**Chlamydomonas reinhardtii CHLRE_12g532100v5, Uncharacterized protein**

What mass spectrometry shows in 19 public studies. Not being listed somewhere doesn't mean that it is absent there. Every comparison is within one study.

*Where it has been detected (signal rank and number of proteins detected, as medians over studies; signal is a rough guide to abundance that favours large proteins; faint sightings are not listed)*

cultured cells  no. 780 of 2600 (17 studies, middle half 680 to 1000)

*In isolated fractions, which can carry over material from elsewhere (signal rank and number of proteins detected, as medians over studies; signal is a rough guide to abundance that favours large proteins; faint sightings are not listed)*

cultured cells, thylakoid membranes  no. 270 of 1300 (1 study)
cultured cells, membranes  no. 480 of 1800 (1 study)

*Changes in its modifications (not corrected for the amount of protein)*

T328 phosphorylation (CHLRE_12g532100v5): high light for 24 h vs normal light [Chlamydomonas reinhardtii cells grown photoautotrophically in TP medium (strains CC-124, CC-125 and CC-4375 IFT46::YFP)]: 2.6-fold lower (n=12)